# PF3D7_1243400 Uncharacterized protein, Plasmodium falciparum

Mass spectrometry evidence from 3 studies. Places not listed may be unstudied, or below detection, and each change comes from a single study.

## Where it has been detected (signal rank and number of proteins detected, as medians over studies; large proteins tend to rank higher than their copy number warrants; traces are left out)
- cultured cells; no. 2400 of 3800 (2 studies)
- gametocytes; no. 2800 of 4300 (1 study)

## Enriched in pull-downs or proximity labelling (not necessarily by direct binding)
- streptavidin pull-downs from Plasmodium falciparum PfPhIL1-BirA-GFP blood-stage parasites vs streptavidin pull-downs from Plasmodium falciparum 3D7 blood-stage parasites | PhIL1-BirA-GFP with biotin vs wild-type 3D7 with biotin | 2.3-fold (n=2)